DUF4596 domain-containing protein (wu:fb95e10), Danio rerio [A0A2R8Q5A6]

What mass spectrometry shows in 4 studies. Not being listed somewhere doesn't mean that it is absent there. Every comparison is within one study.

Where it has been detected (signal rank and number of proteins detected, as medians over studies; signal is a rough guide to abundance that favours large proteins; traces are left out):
• eye: #1000 of 2700 (1 study)
• larval trunk: #1700 of 5700 (1 study)
• embryo: #2200 of 7700 (1 study)
• larva: #3000 of 6000 (1 study)